Title: CG8611 Probable ATP-dependent RNA helicase CG8611 in Drosophila melanogaster

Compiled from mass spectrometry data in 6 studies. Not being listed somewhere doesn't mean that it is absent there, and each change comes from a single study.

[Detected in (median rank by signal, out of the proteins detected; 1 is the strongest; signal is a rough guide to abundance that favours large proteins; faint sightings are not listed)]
head [rank 1600 of 4000 (2 studies, 670 to 2500)]
S2R+ cells [rank 1800 of 4200 (1 study)]

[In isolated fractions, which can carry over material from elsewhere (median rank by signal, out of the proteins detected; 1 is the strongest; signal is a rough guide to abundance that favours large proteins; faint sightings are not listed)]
L2-4 cells, final pellet [rank 840 of 3300 (1 study)]

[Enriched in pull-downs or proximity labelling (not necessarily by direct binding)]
meta-loop anchor L34_A39 DNA vs control DNA pull-down — DNA pull-downs of in vitro assembled chromatin from Drosophila melanogaster embryo extract incubated with adult head nuclear extract — quantified only in anchor L34_A39 (n=3)
meta-loop anchor L34_A42 DNA vs control DNA pull-down — DNA pull-downs of in vitro assembled chromatin from Drosophila melanogaster embryo extract incubated with adult head nuclear extract — quantified only in anchor L34_A42 (n=3)
hangover-GFP anti-GFP IP vs untagged control anti-GFP IP — nuclear extracts of Drosophila S2 cells — 3× (n=3)